cysW (Sulfate transport protein CysW), Pseudomonas aeruginosa

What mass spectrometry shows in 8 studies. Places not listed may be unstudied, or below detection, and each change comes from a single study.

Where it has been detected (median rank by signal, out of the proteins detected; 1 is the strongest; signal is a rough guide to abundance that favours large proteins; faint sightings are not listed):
cultured cells (Pseudomonas aeruginosa with Pseudomonas phage phiKZ)	no. 1800 of 3000 (2 studies, 1700 to 1800)
cultured cells	no. 2100 of 3600 (4 studies, 1600 to 2600)
intracellular in epithelial cells (Pseudomonas aeruginosa with Homo sapiens)	no. 2700 of 4200 (1 study)

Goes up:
Pseudomonas aeruginosa clinical isolate LESB58 grown in cation-adjusted Mueller-Hinton broth; carbenicillin (4 h) vs untreated 4 h control: 2-fold (n=4)
Pseudomonas aeruginosa UCBPP-PA14 cells in MOPS minimal medium; nutrient-replete growth vs 48 h nitrogen starvation: 3.2-fold (n=4)

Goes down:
Pseudomonas aeruginosa PAO1 cells; 10 µM D3 vs DMSO: 1.8-fold (n=4)